ZMO1779 (Antibiotic biosynthesis monooxygenase) in Zymomonas mobilis

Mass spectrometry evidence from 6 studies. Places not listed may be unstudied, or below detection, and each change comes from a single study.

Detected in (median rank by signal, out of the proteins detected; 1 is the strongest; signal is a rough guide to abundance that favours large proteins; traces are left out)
cultured cells [no. 130 of 1500 (6 studies, 45 to 200)]

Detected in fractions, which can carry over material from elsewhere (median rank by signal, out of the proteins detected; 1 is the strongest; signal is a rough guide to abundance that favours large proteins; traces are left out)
cultured cells, culture medium [no. 16 of 1200 (1 study)]

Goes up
cellobiose-adapted growth vs glucose growth, in cell pellets of Zymomonas mobilis ZM4 expressing Caulobacter crescentus glycosyl hydrolase GH3: 2.8× (n=3)
sucrose-adapted growth vs glucose growth, in cell pellets of Zymomonas mobilis ZM4 expressing Caulobacter crescentus glycosyl hydrolase GH3: 2.3× (n=3)
cellobiose-adapted growth vs glucose growth, in extracellular fraction (culture supernatant) of Zymomonas mobilis ZM4 expressing Caulobacter crescentus glycosyl hydrolase GH3: 2.4× (n=3)
sucrose-adapted growth vs glucose growth, in extracellular fraction (culture supernatant) of Zymomonas mobilis ZM4 expressing Caulobacter crescentus glycosyl hydrolase GH3: 2.3× (n=3)

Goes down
oxygen exposure for 120 min vs anaerobic time zero, in Zymomonas mobilis ZM4 cultures in minimal glucose medium: 1.5× (n=3)
aerobic vs anaerobic growth, rich medium, growth phase, in Zymomonas mobilis ZM4 cells grown in rich medium with glucose: 2× (n=3)
aerobic vs anaerobic growth, rich medium, stationary phase, in Zymomonas mobilis ZM4 cells grown in rich medium with glucose: 1.6× (n=3)